**F22B5.10 Calcium load-activated calcium channel homolog in Caenorhabditis elegans**

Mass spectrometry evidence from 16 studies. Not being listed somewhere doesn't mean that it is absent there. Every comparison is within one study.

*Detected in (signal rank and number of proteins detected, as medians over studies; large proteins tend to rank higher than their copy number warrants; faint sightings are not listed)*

- gravid adult	#1200 of 3400 (1 study)
- whole body	#1700 of 5100 (5 studies, 680 to 3300)
- whole organism	#1700 of 5100 (3 studies, 990 to 2300)
- intestine	#1400 of 2100 (1 study)
- gonad	#1600 of 2500 (1 study)
- larva	#2100 of 3300 (1 study)
- whole animal	#2900 of 5500 (2 studies, 2700 to 3100)
- young adult	#3400 of 5200 (2 studies, 3300 to 3600)

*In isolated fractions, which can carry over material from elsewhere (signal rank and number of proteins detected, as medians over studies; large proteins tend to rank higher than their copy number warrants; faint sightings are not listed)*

- L4 larva, mitochondria	#290 of 5900 (1 study)

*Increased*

- day 6 vs day 0, wild type — insoluble protein aggregates from Caenorhabditis elegans — 1.8× (n=3)

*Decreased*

- day 5 vs day 1 of adulthood, wild type — whole adult C. elegans worms — 2.9× (n=4)
- day 15 vs day 1 of adulthood, wild type — whole adult C. elegans worms — 5.6× (n=4)

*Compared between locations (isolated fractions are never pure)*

- gonad vs intestine, tissue pooled from five worms — Caenorhabditis elegans — 2.8× lower (n=4)